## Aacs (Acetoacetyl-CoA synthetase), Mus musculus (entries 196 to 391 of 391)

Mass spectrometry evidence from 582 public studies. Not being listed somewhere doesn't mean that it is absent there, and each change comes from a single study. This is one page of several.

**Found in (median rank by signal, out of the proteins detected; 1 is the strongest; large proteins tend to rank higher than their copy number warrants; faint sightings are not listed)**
  mammary tumor cells: no. 1600 of 2800 (2 studies, 1200 to 1900)
  pre-B cells: no. 1700 of 3100 (1 study)
  hepatoma cells: no. 2800 of 8600 (1 study)
  lens: no. 1700 of 3100 (2 studies, 1600 to 1700)
  embryonic stem cells: no. 2200 of 5300 (19 studies, middle half 1800 to 2900)
  sperm: no. 2100 of 4600 (2 studies, 1800 to 2300)
  pancreas: no. 2700 of 7400 (2 studies, 2000 to 3300)
  pancreatic islets: no. 2600 of 7200 (4 studies, 1300 to 3500)
  blood myeloid cells: no. 2400 of 6000 (1 study)
  colon epithelium (Mus musculus with Citrobacter rodentium): no. 2500 of 6300 (1 study)
  retina: no. 2600 of 6700 (4 studies, 1900 to 4800)
  brain: no. 2400 of 5800 (32 studies, middle half 1800 to 2800)
  small intestine: no. 2500 of 6000 (2 studies, 1600 to 3300)
  gonadal white adipocytes: no. 2800 of 7600 (1 study)
  calvaria: no. 2200 of 4600 (1 study)
  lung: no. 2600 of 6300 (13 studies, middle half 2300 to 3500)
  inhibitory forebrain neurons: no. 2000 of 3800 (1 study)
  spleen: no. 2700 of 6600 (11 studies, middle half 2300 to 3700)
  spleen B cells: no. 2600 of 5900 (2 studies)
  reticulocytes: no. 1800 of 2700 (1 study)
  corpus callosum: no. 2500 of 5100 (2 studies, 2100 to 2800)
  submandibular gland: no. 2200 of 3900 (1 study)
  cerebral cortex: no. 2800 of 6500 (10 studies, middle half 2100 to 3200)
  hippocampus: no. 2500 of 5000 (28 studies, middle half 1900 to 2900)
  brainstem: no. 2500 of 5000 (2 studies, 1100 to 3900)
  lineage-negative bone marrow cells: no. 2300 of 4000 (1 study)
  spinal cord macrophages: no. 3400 of 8400 (1 study)
  pancreatic epithelial cells: no. 2800 of 5400 (1 study)
  forepaw: no. 2200 of 3500 (1 study)
  bone marrow monocytes: no. 2400 of 4100 (1 study)
  kidney glomerulus: no. 3600 of 8800 (1 study)
  leukemia stem cells: no. 3000 of 6100 (2 studies, 1800 to 4200)
  cardiac outflow tract: no. 3100 of 6200 (1 study)
  spleen T cells: no. 2300 of 3300 (1 study)
  hypothalamus: no. 3200 of 6300 (5 studies, 1400 to 3800)
  alveolar type 2 cells: no. 2500 of 3700 (1 study)
  round spermatids: no. 3400 of 7000 (1 study)
  glomerulus: no. 3200 of 6300 (3 studies, 1700 to 3400)
  late 2-cell embryo: no. 3000 of 5200 (2 studies)
  ovary: no. 3400 of 6900 (2 studies, 2500 to 4300)
  naive CD8+ T cells: no. 2900 of 4700 (2 studies, 2800 to 2900)
  brain endothelial cells: no. 3600 of 7200 (1 study)
  forebrain: no. 3700 of 7600 (1 study)
  forearm bone: no. 3400 of 6400 (1 study)
  spermatocytes: no. 3500 of 7000 (1 study)
  heart: no. 2900 of 4600 (3 studies, 1700 to 3100)
  liver sinusoidal endothelial cells: no. 3500 of 6500 (1 study)
  embryo: no. 3400 of 5700 (1 study)
  pelvis: no. 3500 of 6100 (1 study)
  femur: no. 3600 of 6200 (1 study)
  striatum: no. 4100 of 7800 (3 studies, 1700 to 4300)
  skeletal muscle: no. 3300 of 5200 (4 studies, 2300 to 5300)
  microglia: no. 3800 of 6000 (5 studies, 1600 to 5000)
  mammary xenograft tumor (Homo sapiens with Mus musculus): no. 4500 of 8100 (1 study)
  frontal cortex: no. 3700 of 5400 (2 studies, 2800 to 4600)
  testis: no. 4700 of 8400 (3 studies, 4200 to 6200)
  hippocampal graft (Homo sapiens with Mus musculus): no. 4600 of 7600 (1 study)
  splenic red pulp macrophages: no. 4400 of 6400 (1 study)

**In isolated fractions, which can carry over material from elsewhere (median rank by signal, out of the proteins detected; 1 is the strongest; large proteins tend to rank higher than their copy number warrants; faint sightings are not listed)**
  embryonic fibroblasts, cytoplasm: no. 250 of 2000 (1 study)
  liver, post-nuclear supernatant: no. 370 of 3800 (1 study)
  C2C12 cells, cytoplasm: no. 550 of 6900 (1 study)
  small intestinal epithelial cells, cytosol: no. 470 of 4900 (1 study)
  bone marrow, cytoplasm: no. 600 of 7300 (1 study)
  dermal microvascular endothelial cells, extracellular vesicles: no. 530 of 3300 (1 study)
  primary myoblasts, cytoplasm: no. 580 of 3800 (1 study)
  bone marrow, membranes: no. 990 of 8900 (1 study)
  bone marrow neutrophils, neutrophil extracellular traps: no. 720 of 4600 (1 study)
  hepatic stellate cells, cytosol: no. 680 of 3100 (1 study)
  T-cell blasts, T-cell immunological synaptosomes: no. 720 of 3300 (1 study)
  intestinal organoids, mitochondria: no. 670 of 2700 (1 study)
  liver, cytoplasm: no. 1100 of 6600 (1 study)
  brain endothelial cells, extracellular vesicles: no. 940 of 4900 (1 study)
  liver, extracellular matrix: no. 760 of 2800 (1 study)
  bone marrow neutrophils, neutrophil extracellular traps (Mus musculus with SFTS virus): no. 1000 of 4200 (1 study)
  hippocampus, cytosol: no. 1500 of 7800 (1 study)
  cerebral cortex, cytosol: no. 1700 of 8200 (1 study)
  mesothelial cells, cytosol: no. 1300 of 4200 (1 study)
  embryonic stem cells, chromatin: no. 2000 of 7900 (1 study)

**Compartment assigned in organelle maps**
  actin-binding proteins: cortical neurons, primary neurons
  cytosol: E14TG2a cells
  cytoplasm: liver

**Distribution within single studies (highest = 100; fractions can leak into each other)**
  kidney 100, liver 72, brain 24
  morula 100, blastocyst 78, 8-cell embryo 64, 4-cell embryo 27, down to MII oocytes 3
  BV-2 cells 100, cultured microglia 65, microglia 5
  kidney 100, liver 83, brain 24
  gonadal adipose tissue 100, subcutaneous white adipose tissue 88, kidney 31, large intestine 29, down to heart 6
  sciatic nerve 100, paw skin 51, dorsal root ganglion 50, dorsal spinal cord 27
  fractions of neural stem cells: cytosol 100, whole 50, nucleus 5
  fractions of 4T1 cells: large extracellular vesicles 100, blebbisomes 97, small extracellular vesicles 69, motile vesicles 34, down to 2800 g pellet 22

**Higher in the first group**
  mouse oocytes and preimplantation embryos; 8-cell embryo vs 4-cell embryo: 2.4× (n=3)
  secreted proteins in concentrated culture supernatant of mouse 9091 pancreatic cancer cells; trametinib plus nintedanib (3 days) vs untreated: 1.7× (n=3)
  primary B cells from mouse lymph nodes, activated in culture; LPS + IL-4 stimulation vs naive: 5.9× (n=3)
  primary B cells from mouse lymph nodes; activated vs naive: 3.3× (n=3)
  CD19+ B cells sorted from lymph nodes of adult C57BL/6 mice; LPS and IL-4 (24 h) vs naive: 4.8× (n=3)
  B cells purified from lymph nodes of adult C57BL/6 mice; anti-CD40 (40 h) vs naive: 2.6× (n=3)
  B cells purified from lymph nodes of adult C57BL/6 mice; anti-CD40 + IL-4 (40 h) vs naive: 4.3× (n=3)
  B cells purified from lymph nodes of adult C57BL/6 mice; anti-IgM (40 h) vs naive: 2.7× (n=3)
  B cells purified from lymph nodes of adult C57BL/6 mice; anti-IgM + anti-CD40 (40 h) vs naive: 3.5× (n=3); this study has 2 more such comparisons
  blastocysts from C57BL/6J female x PWK/PhJ male mice, cultured in vitro from 8-cell embryos vs full-grown oocytes of C57BL/6J female mice; blastocyst vs full-grown oocyte: quantified only in Blastocyst (n=2)
  sorted CD45-intermediate B220-intermediate IgM-negative pro- and pre-B cell precursors from bone marrow of mice; leukemia with heterozygous mutant IL7R vs control pro/pre-B cells: 2.1× (n=3)
  CD8+ T cells from wild-type mice; CD3/CD28 stimulation for 48 h vs not stimulated, Foxk1 knockout: 2.9× (n=4)
  duodenum of adult MCPT5Cre x ST2f/f mast cell ST2 conditional knockout mice; Hpb infection (day 14) vs naive, in mast cell ST2 cKO mice: 1.9× (n=4)
  mouse embryonic fibroblasts and early iPSC colonies during reprogramming with Yamanaka factors; day 3 vs day 0 of reprogramming, wild-type: 1.9× (n=3)
  mouse embryonic fibroblasts and early iPSC colonies during reprogramming with Yamanaka factors; day 3 vs day 0 of reprogramming, CYLD-deficient: 2.8× (n=3)
  epiblast-like cells differentiated for 48 h from mouse J1 embryonic stem cells vs naive mouse J1 embryonic stem cells cultured in 2i/LIF; epiblast-like cells (48 h differentiation) vs naive embryonic stem cells, both wild type: 2× (n=3)
  mouse embryonic stem cell-derived gastruloids; 96 h vs 0 h: 1.7× (n=3)
  mouse embryonic stem cell-derived gastruloids; 120 h vs 0 h: 2× (n=3)
  mouse embryonic stem cell-derived gastruloids; 72 h vs 0 h: 2.1× (n=3)
  neutrophils differentiated from mouse Hoxb8 cells for 4 days vs mouse Hoxb8 cell-derived progenitors, before differentiation; day 4 neutrophils vs day 0 progenitors, control cells: 2.8× (n=3)
  kidney of C57BL/6J mice; 4 weeks vs 1 week of age: 4.3× (n=10)
  mouse kidney medullary (KM) cells; ethanol vs untreated, in wild-type cells: 3.4× (n=3)
  mouse kidney medullary (KM) cells; ethanol vs untreated, in Bbs4 knockout cells: 2.6× (n=3)
  Lin-negative leukemia stem cells sorted from spleens of leukemic mice; Slc6a6 (TauT) knockout vs wild type: 1.6× (n=5)
  liver of mice; Coasy ASO vs control ASO, both on CDAHFD: 3× (n=6)
  liver of male C57BL/6 mice; NPLC0393 vs no NPLC0393, both with CCl4: 1.5× (n=3)
  liver of adult C57BL/6 mice; NRF1 knockout vs control: 3.2× (n=12)
  liver of C57BL/6J mice; 4 weeks vs 1 week of age: 14× (n=10)
  liver of female Lal-/- (lysosomal acid lipase-deficient) mice; lanifibranor (30 mg/kg, 21 days) vs vehicle: 2× (n=4)
  whole lung of C57BL/6 mice; old (24 months) vs young (3 months): quantified only in old (n=4)
  CD11b-positive microglia isolated from cerebrum of mice; APP NL-G-F knock-in vs wild type, 12 months old: 1.8× (n=3)
  mouse oocytes and preimplantation embryos; morula vs 8-cell embryo: 1.5× (n=3)
  naive CD4+ T cells purified from spleens of mice; 24 h activation with anti-CD3/CD28 vs resting, young mice: 4.8× (n=3)
  right ventricle of mice; Pkp2 conditional knockout vs control: 1.5× (n=5)
  spleen of C57BL/6J mice; 4 weeks vs 1 week of age: 1.5× (n=10)
  splenic B cells from adult C57BL/6J mice; fluvastatin pre-treatment vs none, both LPS + IL-4 in normal medium: 1.8× (n=4)
  subcutaneous white adipose tissue of male C57BL/6J mice; cold (5 °C) vs thermoneutral (30 °C), 3 weeks: 1.7× (n=5)
  white adipose tissue of mice; 5% protein vs 20% protein diet, both high-carbohydrate, wild type: 1.9× (n=4)

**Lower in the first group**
  3T3-L1 adipocytes differentiated in culture; Lactobacillus reuteri lysate vs untreated, day 8 of differentiation: 1.7× (n=4)
  splenic B cells from Cd23-cre mice activated for 24 h on CD40L-expressing feeder cells with IL-4; Eif4a1 knockout vs wild type: 2.1× (n=3)
  brain of C57BL/6J mice; 4 weeks vs 1 week of age: 1.8× (n=9)
  interscapular brown adipose tissue of mice; high-fat diet vs normal chow diet: 4.6× (n=4)
  brown adipose tissue of mice; 12 weeks high-fat diet vs chow diet, in wild type: 3.9× (n=4)
  brown adipose tissue of adult male C57BL/6J mice; diet-induced obesity (high-fat diet) vs normal chow control: 2.2× (n=6)
  EpCAM+ colonic epithelial cells sorted from distal colon of C57BL/6 mice; C. rodentium-attached vs non-attached cells, wild-type infection at 6 dpi: 1.6× (n=3)
  EpCAM+ colonic epithelial cells sorted from distal colon of C57BL/6 mice; C. rodentium-attached vs non-attached cells, CRM12 infection at 6 dpi: 1.5× (n=3)
  cultured mouse cells with mutant ZNG1 vs cultured mouse cells with wild-type ZNG1; ZNG1 mutant vs wild type, both with Beng50: 1.7× (n=4)
  mouse E14Tg2a embryonic stem cells; serum/LIF steady state vs 2iL ground state: 1.5× (n=3)
  mouse E14Tg2a embryonic stem cells; 2iL to serum/LIF for 3 days vs 2iL: 1.5× (n=3)
  epididymal visceral white adipose tissue of mice; 8 weeks high-fat diet vs 8 weeks regular chow: 6.8× (n=5)
  epididymal visceral white adipose tissue of mice; 4 weeks high-fat diet then 4 weeks chow vs 8 weeks regular chow: 10× (n=5)
  inguinal white adipose tissue of adult male C57BL/6J mice; high-fat diet-induced obesity vs chow-fed control: 2.5× (n=5)
  kidney of adult mice; unilateral ureteral obstruction vs sham operation: 50× (n=5)
  kidney of adult male C57Bl6 mice; 30% caloric restriction vs ad libitum feeding, both with vehicle: 1.9× (n=5)
  kidney of male mice; ischemia-reperfusion injury vs sham, both on control diet: 1.6× (n=3)
  liver of C57BL/6N-background mice; Apc/Smad4 intestinal cancer cachexia vs wild-type littermates, females: 1.6× (n=2)
  liver of C57BL/6N-background mice; Apc/Smad4 intestinal cancer cachexia vs wild-type littermates, males: 1.5× (n=2)
  liver of mice; CDAHFD vs regular chow: 2.3× (n=6)
  liver of mice; 2% cholesterol vs none, both Coasy ASO on CDAHFD: 2.5× (n=6)
  liver of male C57BL/6 mice; CCl4 vs olive oil control: 1.6× (n=3)
  liver of adult male C57BL/6J mice; high-fat diet alternating with ketogenic diet vs high-fat diet alone: 2.1× (n=2)
  livers of adult female mice after 24 h fasting; hepatocyte Tsc1 knockout with RagA GTP vs wild type: 2.3× (n=4)
  liver of mice; liver-specific Lonp1 knockout vs wild type: 2.6× (n=3)
  liver of male C57BL/6J mice; cold (5 °C) vs thermoneutral (30 °C), 3 weeks: 1.6× (n=8)
  liver of adult mice fed a high-fat, high-fructose, high-cholesterol (HFFC) diet; arachidonic acid-rich ARASCO oil diet vs standard HFFC diet, in Faah S268D knock-in mice: 1.5× (n=7)
  cytoplasmic fraction of livers from 3-month-old C57BL/6 mice; hepatocyte-specific Atg7 knockout vs control: 2.2×
  liver of adult male CD2F1 mice; C26 tumour-bearing cachexia vs PBS control, both vehicle-treated: 2.2× (n=4)
  liver of mice; long-acting glucagon analogue vs vehicle, chow diet: 12× (n=4)
  liver of mice; high-fat diet vs low-fat diet: 1.6× (n=5)
  matrix vesicles isolated from extracellular matrix of MC3T3-E1 mouse osteoblast cultures; day 21 vs day 7 of osteogenic differentiation: 2.7× (n=3)
  allograft tumors of mouse melanoma cells grown in C57BL/6 mice; Ndufs4 knockout vs non-targeting control: 1.8× (n=4)
  mouse MH22a hepatoma cells; tirapazamine-resistant subline (kept in 5 µM tirapazamine) vs parental line: 1.3× (n=3)
  mouse NIH 3T3 fibroblasts; 10% vs 1% fetal calf serum (48 h): 2× (n=3)
  mouse NIH-3T3 fibroblasts; valinomycin vs vehicle: 1.8× (n=3)
  sciatic nerve of C57BL/6J mice; 14-week-old vs 4-week-old females: 3.4× (n=3)
  sciatic nerve of 4-week-old female mice; spared nerve injury vs sham surgery, 7 days after: 2× (n=6)
  sciatic nerve of 4-week-old female mice; spared nerve injury vs sham surgery, 14 days after: 2.5× (n=5)
  sciatic nerve of 4-week-old male mice; spared nerve injury vs sham surgery, 7 days after: 1.7× (n=6)
  sciatic nerve of 4-week-old male mice; spared nerve injury vs sham surgery, 14 days after: 2.8× (n=6)
  sorted male germ cells from mouse testis; zygotene vs leptotene spermatocytes: 1.9× (n=3)
  striatum of 30-week-old male mice; PolgA mtDNA mutator vs wild type, both with voluntary wheel running: 1.3× (n=4)
  subcutaneous white adipose tissue of adult male C57BL/6 mice; high-fat diet vs control diet: 3.6× (n=6)
  subcutaneous white adipose tissue of adult male C57BL/6 mice; high-fat diet in low responders vs control diet: 2.5× (n=5)
  tears of adult female mice; corneal abrasion (18 h) vs basal, in Pax6+/- mutant mice: 1.6× (n=5)
  tears of adult male mice; corneal abrasion (18 h) vs basal, in Pax6+/- mutant mice: 2.3× (n=5)
  visceral white adipose tissue of adult male C57BL/6 mice; high-fat diet vs control diet: 3.9× (n=6)
  visceral white adipose tissue of adult male C57BL/6 mice; high-fat diet in low responders vs control diet: 2.4× (n=6)

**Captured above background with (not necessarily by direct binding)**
  streptavidin pull-downs from mouse N2a cells stably expressing myc-APEX2-CCNF; APEX2-CCNF biotinylation with biotin-phenol vs without biotin-phenol: 2.5× (n=3)
  streptavidin pull-downs of APEX2-biotinylated proteins from the substantia nigra pars compacta of adult mice with Anxa1-Cre-targeted dopamine neurons; Anxa1-Cre APEX2 pull-down vs Cre-negative control, Lrrk2 G2019S vehicle: quantified only in G2019S vehicle (n=3)

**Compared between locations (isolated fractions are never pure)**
  extracellular vesicles from mouse 4T1 breast cancer cells; MoVes vs small EVs: 1.8× lower (n=3)
  extracellular vesicles from mouse 4T1 breast cancer cells; MoVes vs large EVs: 3.5× lower (n=3)
  Mus musculus; brain capillary fraction vs whole brain lysate: 8.9× lower (n=4)
  Mus musculus; secretory progenitors and deep crypt secretory cells vs stem cells: 2× higher (n=3)
  Mus musculus; dorsal spinal cord vs dorsal root ganglia: 1.8× lower (n=6)
  Mus musculus; kidney vs brain: 4.1× higher (n=2)
  Mus musculus; liver vs brain: 2.9× higher (n=2)
  Mus musculus; liver vs brain: 3.4× higher (n=2)
  Mus musculus nuclear extract; lung vs liver, ZT7: 1.5× lower (n=3)
  mouse neural stem cells; nucleus vs whole cell input: 10× lower (n=4)
  mouse neural stem cells; nucleus vs cytosol: 20× lower (n=4)
  Mus musculus; pDC vs cDC1: 3.5× higher (n=4)
  Mus musculus; pDC vs cDC2: 3.3× higher (n=4)
  Mus musculus T-cell blasts; exosomes vs parental cell lysate: 7.6× lower (n=3)
  Mus musculus T-cell blasts; exosomes vs parental cell lysate: 1.6× lower (n=3)
  soleus muscle of mice, dissected into parts; tendon vs muscle-tendon junction: quantified only in tendon (n=4)

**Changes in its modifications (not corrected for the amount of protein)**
  Y524 phosphotyrosine (Q9D2R0): mouse NMuMG mammary epithelial cells stably expressing the indicated construct; Fgfr2 lacking exon 18 vs full-length Fgfr2: 2.2× higher (n=3)